Title: RPS12 (Small ribosomal subunit protein eS12), Sus scrofa

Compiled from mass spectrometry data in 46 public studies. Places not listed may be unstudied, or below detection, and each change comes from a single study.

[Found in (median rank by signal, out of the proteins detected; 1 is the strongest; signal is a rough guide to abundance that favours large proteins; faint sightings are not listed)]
  pancreas: rank 87 of 6500 (2 studies, 71 to 100)
  pancreatic ductal organoids: rank 150 of 8300 (1 study)
  monocyte-derived macrophages: rank 22 of 170 (1 study)
  monocyte-derived macrophages (Sus scrofa with Suid alphaherpesvirus 1): rank 27 of 200 (1 study)
  muscle satellite cells: rank 110 of 2700 (1 study)
  peripheral blood mononuclear cells: rank 140 of 2800 (1 study)
  monocyte-derived macrophages (Sus scrofa with African swine fever virus): rank 48 of 270 (1 study)
  airway leukocytes: rank 160 of 2400 (1 study)
  WSL cells: rank 200 of 3300 (2 studies, 150 to 240)
  jejunum (Sus scrofa domesticus with Porcine epidemic diarrhea virus): rank 140 of 1300 (1 study)
  adenohypophysis: rank 240 of 2600 (1 study)
  lung: rank 350 of 4200 (2 studies, 280 to 420)
  liver: rank 340 of 3700 (2 studies, 160 to 520)
  IPEC-J2 cells (Sus scrofa with Salmonella enterica): rank 260 of 2100 (1 study)
  lung lower lobe: rank 340 of 3200 (1 study)
  jejunum: rank 220 of 1300 (1 study)
  proximal colon: rank 370 of 3500 (1 study)
  lung upper lobe: rank 340 of 2900 (1 study)
  longissimus dorsi muscle: rank 450 of 5100 (1 study)
  lung: rank 350 of 2800 (2 studies, 270 to 430)
  cecum: rank 430 of 3500 (1 study)
  articular cartilage: rank 170 of 520 (1 study)
  IPEC-J2 cells: rank 360 of 2000 (1 study)
  skeletal muscle: rank 340 of 1800 (4 studies, 280 to 750)
  right ventricle: rank 620 of 5000 (1 study)
  left ventricle: rank 620 of 5000 (1 study)
  left atrium: rank 680 of 5200 (1 study)
  right atrium: rank 680 of 5200 (1 study)
  skeletal muscle (upper arm): rank 420 of 1600 (1 study)
  skeletal muscle: rank 290 of 780 (1 study)
  distal colon: rank 600 of 3200 (1 study)
  skeletal muscle (thigh): rank 460 of 1700 (1 study)
  liver: rank 450 of 1500 (1 study)
  cerebral cortex: rank 780 of 4600 (1 study)
  glomerulus: rank 430 of 1400 (1 study)
  triceps brachii muscle: rank 360 of 950 (1 study)
  vocal fold: rank 480 of 1600 (1 study)
  biceps femoris muscle: rank 370 of 910 (1 study)
  WSL-R cells: rank 250 of 390 (1 study)
  heart: rank 490 of 1400 (1 study)
  heart: rank 560 of 1700 (3 studies, 520 to 1000)
  endometrium: rank 1100 of 5100 (1 study)
  stomach pylorus: rank 870 of 3000 (1 study)
  granulosa cells: rank 1100 of 3700 (2 studies, 530 to 1600)
  heart left ventricle: rank 870 of 2400 (2 studies, 550 to 1200)
  caudate nucleus: rank 1400 of 5100 (1 study)
  jejunum: rank 1200 of 3500 (1 study)
  breast: rank 1000 of 2200 (1 study)
  duodenum: rank 1400 of 3500 (1 study)
  ileum: rank 1500 of 3300 (1 study)
  fermented sausage (Sus scrofa with Lactococcus lactis): rank 1200 of 1900 (1 study)
  kidney: rank 1800 of 3300 (1 study)
  anterior pituitary cells: rank 3400 of 6400 (1 study)

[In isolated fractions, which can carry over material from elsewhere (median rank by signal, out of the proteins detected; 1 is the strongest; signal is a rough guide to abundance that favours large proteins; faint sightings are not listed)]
  liver, microsomes: rank 56 of 1000 (2 studies, 33 to 78)
  liver, microsomes: rank 160 of 1600 (1 study)
  stomach, extracellular matrix: rank 130 of 560 (1 study)
  small intestine, extracellular matrix: rank 150 of 700 (1 study)

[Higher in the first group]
  jejunum of 7-day-old piglets; PEDV infection vs uninfected control: 1.6× (n=7)
  liver microsomes of Göttingen minipigs; postnatal day 3 vs adult: 1.7× (n=4)
  liver microsomes of Göttingen minipigs; postnatal day 1 vs adult: 1.7× (n=4)

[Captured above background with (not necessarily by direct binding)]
  Ni-NTA pull-downs from homogenized porcine retina; 6His-HTRA2 pull-down vs beads-only control: 3.2× (n=3)

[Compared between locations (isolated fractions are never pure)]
  gastrointestinal mucus of adult pig; jejunum vs proximal colon: 1.3× higher (n=3)